**DEAH-box helicase 15 (DHX15) in Chlorocebus sabaeus**

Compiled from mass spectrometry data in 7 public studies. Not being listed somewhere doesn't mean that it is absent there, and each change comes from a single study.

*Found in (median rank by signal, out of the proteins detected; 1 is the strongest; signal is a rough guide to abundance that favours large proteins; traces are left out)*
* COS-7 cells	no. 330 of 7900 (1 study)
* Vero E6 cells (Chlorocebus sabaeus with Severe acute respiratory syndrome coronavirus 2)	no. 220 of 2900 (6 studies, 150 to 400)
* Vero E6 cells	no. 290 of 5100 (2 studies, 160 to 420)